Title: Peroxidase 30 (PER30) in Arabidopsis thaliana

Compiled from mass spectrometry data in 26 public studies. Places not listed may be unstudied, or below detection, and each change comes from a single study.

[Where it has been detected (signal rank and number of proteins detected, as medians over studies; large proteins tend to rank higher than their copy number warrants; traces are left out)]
  root	#390 of 4800 (7 studies, 71 to 960)
  whole plant	#900 of 4600 (3 studies, 430 to 1700)
  cultured cells	#960 of 5100 (2 studies, 47 to 1900)
  seedling	#1700 of 4900 (10 studies, middle half 1200 to 1900)
  shoot	#2900 of 6000 (3 studies, 2500 to 3400)
  rosette	#2800 of 4600 (2 studies, 2200 to 3400)

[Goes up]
  rosettes of Arabidopsis thaliana Col-0 plants grown in 12 h light/12 h dark; lhy cca1 mutant vs wild type, both at 15 min twilight: 3.3× (n=4)
  rosettes of Arabidopsis thaliana Col-0 plants grown in 12 h light/12 h dark; 90 min twilight vs 0 min twilight in wild type: 7× (n=4)
  3-day-old Arabidopsis thaliana seedlings; bpg2 mutant with heterozygous uS10c deletion vs wild type: 3.1× (n=3)
  seedlings of Arabidopsis thaliana Col-0; 150 mM NaCl for 2 days vs untreated, in Col-0: 4× (n=3)
  Arabidopsis thaliana plants; nitrogen starvation vs control with nitrogen, in atg5 knockout: quantified only in atg5 N starvation (n=4)
  Arabidopsis thaliana plants; nitrogen starvation vs control with nitrogen, in atg7 knockout: 2.5× (n=4)

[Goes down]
  Arabidopsis thaliana suspension cell cultures; phosphate vs phosphate-starved: 1.8× (n=4)
  roots of 11-day-old Arabidopsis thaliana seedlings; 10 mM KNO3 vs 1 mM KNO3, in Col-0 wild type: 1.5× (n=4)
  roots of 11-day-old Arabidopsis thaliana seedlings; 10 mM KNO3 vs 1 mM KNO3, in anac mutant: 2× (n=3)
  Arabidopsis thaliana cell suspension cultures; light-grown vs dark-grown: quantified only in dark (n=4)